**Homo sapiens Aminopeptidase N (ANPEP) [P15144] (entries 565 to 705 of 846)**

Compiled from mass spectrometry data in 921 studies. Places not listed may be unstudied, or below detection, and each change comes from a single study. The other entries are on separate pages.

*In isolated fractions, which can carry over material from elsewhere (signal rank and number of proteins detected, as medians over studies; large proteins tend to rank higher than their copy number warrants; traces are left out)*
  umbilical vein endothelial cells, mitochondria (Homo sapiens with Acinetobacter baumannii) — no. 230 of 2600 (1 study)
  appendix, lysosome-enriched fraction — no. 210 of 2100 (1 study)
  iPSC-derived astrocytes, extracellular vesicles (Homo sapiens with JC polyomavirus) — no. 280 of 3600 (1 study)
  myoblasts, membranes — no. 260 of 3000 (1 study)
  virions (Zaire ebolavirus with Homo sapiens) — no. 280 of 3300 (1 study)
  adipose-derived stem cells, culture medium — no. 130 of 700 (1 study)
  glioblastoma cells, mitochondria-associated membranes — no. 430 of 7500 (1 study)
  MRC-5 cells, membranes — no. 210 of 1800 (2 studies, 160 to 270)
  breast adipose tissue, extracellular vesicles — no. 240 of 2300 (1 study)
  mesenchymal stromal cells, extracellular vesicles — no. 240 of 2200 (1 study)
  plasma cells, cell surface — no. 300 of 3500 (1 study)
  monocyte-derived macrophages, culture medium — no. 160 of 930 (1 study)
  ascites, extracellular vesicles — no. 210 of 1500 (1 study)
  blood serum, depleted of abundant proteins — no. 170 of 960 (4 studies, 96 to 310)
  pancreatic stellate cells, culture medium — no. 250 of 2100 (1 study)
  lung fibroblasts, extracellular matrix — no. 160 of 850 (1 study)
  pancreatic cancer cell lines, cell surface — no. 340 of 3600 (1 study)
  H2228 cells, culture medium — no. 210 of 1300 (1 study)
  liver, low-speed pellet — no. 350 of 3600 (1 study)
  SK-MEL-147 cells, extracellular vesicles — no. 130 of 500 (1 study)
  blood plasma, depleted of abundant proteins — no. 190 of 1000 (11 studies, middle half 140 to 200)
  dental pulp stem cells, culture medium — no. 290 of 2300 (1 study)
  AsPC-1 cells, culture medium — no. 240 of 1300 (1 study)
  brain microvascular endothelial cells, extracellular vesicles — no. 310 of 2200 (2 studies, 190 to 430)
  cancer-associated fibroblasts, culture medium — no. 420 of 4100 (1 study)
  bronchoalveolar lavage fluid, depleted of abundant proteins — no. 270 of 1700 (1 study)
  N/TERT keratinocytes, cell surface — no. 360 of 2800 (1 study)
  ASC52telo cells, extracellular vesicles — no. 430 of 3700 (1 study)
  bone marrow mesenchymal stromal cells, culture medium — no. 310 of 1900 (1 study)
  pancreatic cancer cell lines, nucleus — no. 380 of 2800 (1 study)
  THP-1 macrophages, lipid droplets — no. 290 of 1600 (1 study)
  MDA-MB-231 cells, mitochondria — no. 340 of 2100 (1 study)
  iPSC-derived cardiac fibroblast matrix, decellularized extracellular matrix — no. 580 of 5700 (1 study)
  kidney tubulointerstitium, extracellular matrix-enriched fraction — no. 300 of 1500 (1 study)
  coronary artery endothelial cells, nucleus — no. 260 of 1200 (1 study)
  brain microvessels, microvessels — no. 310 of 1600 (1 study)
  Caco-2 cells, membranes — no. 400 of 2600 (1 study)
  Huh7 cells, nucleus — no. 520 of 4200 (1 study)
  THP-1 macrophages, culture medium — no. 290 of 1200 (1 study)
  adipocytes, extracellular vesicles — no. 260 of 920 (1 study)
  TOM-1 cells, cell surface — no. 440 of 2300 (1 study)
  stem cells from human exfoliated deciduous teeth, culture medium — no. 450 of 2100 (1 study)
  iPSC-derived cardiomyocytes, culture medium — no. 390 of 1500 (1 study)
  BEAS-2B cells, nucleus — no. 600 of 3600 (1 study)
  myotubes, culture medium — no. 520 of 2500 (1 study)
  lung cancer cell lines, culture medium — no. 730 of 4100 (1 study)
  IMR-90 cells, insoluble fraction — no. 980 of 7300 (1 study)
  HPDE cells, culture medium — no. 560 of 2000 (1 study)
  T47D cells, mitochondria — no. 620 of 2100 (1 study)
  BEAS-2B cells, cytoplasm — no. 880 of 3800 (1 study)
  HUVEC, culture medium — no. 810 of 3100 (1 study)
  pancreatic cancer cell lines, culture medium — no. 1000 of 4100 (1 study)
  IMR-90 cells, soluble fraction — no. 1400 of 7100 (1 study)
  engineered vascular tissue, ECM-enriched extract (guanidine) — no. 1700 of 7800 (1 study)
  A549 cells, late endosomes (Homo sapiens with Influenza A virus) — no. 2000 of 7200 (1 study)

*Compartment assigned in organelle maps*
  plasma membrane — MRC-5 cells, fibroblasts, HFFF2 cells, liver, SGBS adipocytes, SGBS preadipocytes, THP-1 cells, CFBE41o- cells, A549 cells

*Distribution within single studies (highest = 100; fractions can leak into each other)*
  autonomic ganglia cancer cell lines 100, kidney cancer cell lines 65, pleura cancer cell lines 62, liver cancer cell lines 40, down to prostate cancer cell lines 10
  hCMEC/D3 cells plasma membrane 100, hCMEC/D3 cells crude membranes 52, HBMEC/ciB cells plasma membrane 43, HBMEC/ciB cells crude membranes 26
  BT-549 cells 100, HCC1937 cells 30, HCC70 cells 27, HCC1187 cells 13, down to MCF7 cells 10
  HCC38 cells 100, MDA-MB-157 cells 49, SUM149PT cells 32, HCC1143 cells 19, down to T47D cells 13
  BT-549 cells 100, HCC1937 cells 46, MDA-MB-468 cells 15, SUM185PE cells 12, down to HCC1599 cells 11
  foreskin fibroblasts 100, induced pluripotent stem cells 6, embryoid bodies 6
  foreskin fibroblasts 100, embryoid bodies 13, embryonic stem cells 12
  SEM cells cell surface 100, BV-173 cells cell surface 11, TOM-1 cells cell surface 9, RS4;11 cells cell surface 1, down to EBV B lymphoblastoid cells cell surface 1
  HCC1937 cells 100, BT-20 cells 6, MCF7 cells 3, MDA-MB-415 cells 2, down to T47D cells 1
  dermal fibroblasts extracellular vesicles 100, adipose-derived mesenchymal stromal cells extracellular vesicles 84, adipose-derived mesenchymal stromal cells culture medium 9, dermal fibroblasts culture medium 7
  ME-1 cells 100, NB4 cells 78, HL-60 cells 68, PLB-985 cells 35, down to MV4-11 cells 1
  RPMI-7951 cells 100, A375 cells 43, G-361 cells 20, SK-MEL-1 cells 7, down to SK-MEL-3 cells 2
  MHH-CALL-4 cells 100, MHH-CALL-2 cells 77, SEM cells 61, TMD5 cells 58, down to A3 cells 9
  foreskin fibroblasts 100, 2102Ep cells 24
  PNT2 cells membranes 100, Caco-2 cells membranes 22
  NUGC cells 100, HFE cells 33, MKN cells 11
  HUVEC 100, iPSC-derived endothelial cells 2, induced pluripotent stem cells 1
  fractions of trophectoderm stem cells: extracellular vesicles 100, nanovesicles 3, whole 2
  stromal vascular fraction 100, white adipose tissue 39, adipocytes 3
  PLC/PRF/5 cells 100, SNU-387 cells 71, HepG2 cells 63, Huh7 cells 25, down to HLE cells 1
  NCI-H1975 cells 100, LPS141 cells 42, BLM cells 35, SK-MEL-147 cells 35, down to K562 cells 3
  AsPC-1 cells 100, PANC-1 cells 86, Panc 10.05 cells 33, SW1990 cells 27, down to MIA PaCa-2 cells 1
  HepG2 cells 100, A549 cells 3, U2OS cells 1, LNCaP cells 1, down to HEK293 cells 1
  PLC/PRF/5 cells 100, SNU-387 cells 70, HepG2 cells 63, Huh7 cells 25, down to PH5CM-LTb1 cells 1
  NCI-H1975 cells culture medium 100, NCI-H23 cells culture medium 10
  fractions of blood plasma: depleted of abundant proteins 100, whole 37
  GIN8 cells 100, astrocytes 77, GIN28 cells 64
  GIN8 cells membranes 100, GIN28 cells membranes 54, astrocytes membranes 52
  ES-2 cells 100, SK-OV-3 cells 79, CaOV3 cells 22
  MCF-12F cells mitochondria 100, MDA-MB-231 cells mitochondria 5, T47D cells mitochondria 2
  MCF10A cells 100, BT-549 cells 74, MDA-MB-231 cells 1
  terminal ileum 100, proximal colon 2, distal colon 1

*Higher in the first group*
  6 Gy irradiation (48 h) vs untreated, in PBRM1 knockout cells [human 1BR3-hTERT immortalized fibroblasts]: 1.9-fold (n=2)
  dBET6-resistant vs parental [human A1847 ovarian cancer cells]: 2.7-fold (n=4)
  dexamethasone (1 µM, 48 h) vs untreated [human A549 lung adenocarcinoma cells]: 6.6-fold (n=4)
  doxycycline-induced EWSR1-FLI1 knockdown vs untreated [human A673 Ewing sarcoma cells with doxycycline-inducible EWSR1-FLI1 shRNA]: 1.7-fold (n=3)
  TGS1 knockdown vs control shRNA [human acute myeloid leukaemia cells]: 1.8-fold (n=3)
  osteogenic induction for 14 days vs growth medium (day 0), mock control cells [human ASC/TERT1 adipose-derived mesenchymal stem cells carrying an empty vector]: 2.2-fold (n=3)
  osteogenic induction for 14 days vs growth medium (day 0), control shRNA cells [human ASC/TERT1 adipose-derived mesenchymal stem cells carrying a control shRNA vector]: 1.8-fold (n=3)
  leukocyte adhesion deficiency vs healthy [purified blood neutrophil granulocytes from humans]: 1.6-fold (n=3)
  7 days storage vs immediate processing, citrate tube [large extracellular vesicles isolated from blood plasma of healthy adults]: 200-fold (n=3)
  cholangiocarcinoma vs normal [abundant-protein-depleted serum from human adults]: 3.6-fold (n=10)
  pancreatic ductal adenocarcinoma vs healthy control [serum of adults, discovery cohort]: 3.1-fold (n=60)
  adipogenic differentiation (14 days) vs undifferentiated [human bone marrow-derived mesenchymal stromal cells expanded in culture]: 1.9-fold (n=5)
  active MSC-EV preparations vs platelet lysate EV control [extracellular vesicles from conditioned medium of human bone marrow mesenchymal stromal cells vs extracellular vesicles prepared from unconditioned platelet lysate-supplemented culture medium]: 2.6-fold (n=3)
  colorectal cancer vs adenoma [colorectal carcinoma tissue vs colorectal adenoma tissue]: 2.8-fold (n=30)
  1% O2 vs 20% O2 for 7 days [primary human coronary artery endothelial cells cultured for 7 days]: 2.2-fold (n=5)
  doxycycline-induced EWSR1-FLI1 knockdown vs untreated [human EW-1 Ewing sarcoma cells with doxycycline-inducible EWSR1-FLI1 shRNA]: 1.9-fold (n=3)
  HSV-1 infection 72 h vs 0 h [human gingival fibroblasts cultured in vitro]: 1.7-fold (n=3)
  hydrocortisone (2.75 µM, 48 h) vs vehicle [human H1944 lung adenocarcinoma cells grown after hormone deprivation]: 2.7-fold (n=3)
  gefitinib-resistant HCC827/GR vs parental HCC827 [human HCC827 lung adenocarcinoma cells]: quantified only in GR resistant (n=3)
  TGFB1 (10 ng/mL, 48 h) vs untreated [human HCCLM3 hepatocellular carcinoma cells]: 3.7-fold (n=3)
  14 days on 3D PDMS scaffolds vs day 0 [CD34-positive hematopoietic stem cells from mobilized peripheral blood of healthy donors, expanded in vitro]: 2.1-fold (n=4)
  high-dose deoxynivalenol vs DMSO vehicle [differentiated human HepaRG hepatocyte-like cells]: 1.8-fold (n=4)
  venetoclax-azacitidine resistant subline vs parental [human HL-60 acute myeloid leukemia cells]: 2.7-fold (n=4)
  sodium butyrate (0.5 mM, 5 days) vs undifferentiated [human HL-60 clone 15 cells]: 2.7-fold (n=4)
  sodium butyrate plus IL-5 (5 days) vs undifferentiated [human HL-60 clone 15 cells]: 2.4-fold (n=4)
  Zika virus infection vs mock, in empty-vector control cells [human Huh7.5 hepatoma cells transduced with lentivirus]: 2-fold (n=4)
  replicative senescent vs proliferative, both ATP-supplemented [NP-40-insoluble fraction of human IMR90 lung fibroblasts]: 1.5-fold (n=4)
  replicative senescent vs proliferative [NP-40-soluble fraction of human IMR90 lung fibroblasts]: 1.7-fold (n=4)
  replicative senescent vs proliferative, both ATP-supplemented [NP-40-soluble fraction of human IMR90 lung fibroblasts]: 1.8-fold (n=4)
  replicative senescent vs proliferative [total lysate of human IMR90 lung fibroblasts]: 1.8-fold (n=4)
  induced hepatocytes vs iPSCs, both control [induced hepatocytes differentiated from human iPSCs in culture vs human induced pluripotent stem cells]: quantified only in iHep control (n=5)
  day 1 vs day 0 of neuronal differentiation [H9 human embryonic stem cells differentiating into induced neurons by NGN2 induction]: 2-fold (n=2)
  day 2 vs day 0 of neuronal differentiation [H9 human embryonic stem cells differentiating into induced neurons by NGN2 induction]: 1.5-fold (n=2)
  aneurysm tissue without thrombus vs control aorta [infrarenal abdominal aorta tissue from human adults]: 10-fold (n=5)
  TNFα and IL-1β stimulation (14 days) vs unstimulated [small extracellular vesicles from the supernatant of human iPSC-derived astrocytes]: 9.2-fold (n=5)
  day 60 vs day 5 of maturation, wild type [human iPSC-derived cardiomyocytes]: 10-fold (n=3)
  iPSC-derived endothelial cells (day 21) vs undifferentiated iPSCs [human iPSC-derived endothelial cells vs human induced pluripotent stem cells]: 4.3-fold (n=3)
  LPS (24 h) vs unstimulated [human iPSC-derived macrophages (KOLF2 line) differentiated in culture]: 2.3-fold (n=3)
  1000 nM PTN vs untreated [human iPSC-derived microglia-like cells]: 2.2-fold (n=4)
  day 4 of differentiation vs day 0 iPSCs [human Ff-I01 iPSCs differentiated into hepatocyte-like cells in 2D culture]: 1.5-fold (n=2)
  day 11 of differentiation vs day 0 iPSCs [human Ff-I01 iPSCs differentiated into hepatocyte-like cells in 2D culture]: 3.1-fold (n=3)
  day 13 of differentiation vs day 0 iPSCs [human Ff-I01 iPSCs differentiated into hepatocyte-like cells in 2D culture]: 19-fold (n=3)
  day 17 of differentiation vs day 0 iPSCs [human Ff-I01 iPSCs differentiated into hepatocyte-like cells in 2D culture]: 190-fold (n=2)
  day 21 of differentiation vs day 0 iPSCs [human Ff-I01 iPSCs differentiated into hepatocyte-like cells in 2D culture]: 140-fold (n=3)
  basal-out suspension culture vs Matrigel culture, both in differentiation medium for 6 days [human jejunal enteroids derived from adult stem cells]: 310-fold (n=4)
  apical-out suspension culture vs Matrigel culture, both in differentiation medium for 6 days [human jejunal enteroids derived from adult stem cells]: 730-fold (n=4)
  pitavastatin (24 h) vs DMSO, in BRAF-inhibitor resistant cells [human K029A melanoma cells]: 1.3-fold (n=3)
  chronic BRAF-inhibitor resistant vs parental, both DMSO-treated [human K029A melanoma cells]: 10-fold (n=3)
  pitavastatin (24 h) vs DMSO, in LacZ-expressing cells [chronically BRAF-inhibitor adapted human K029A melanoma cells]: 1.3-fold (n=3)
  day 34 vs day 22 of differentiation [kidney organoids differentiated from human induced pluripotent stem cells]: 4.3-fold (n=3)
  CL1-5 cell line vs CL1-0 cell line [membrane proteins from human lung adenocarcinoma cell lines]: 6200-fold (n=3)
  M2 macrophages vs monocytes [monocyte-derived myeloid cells from healthy human blood donors vs monocytes from healthy human blood donors]: 3.3-fold (n=3)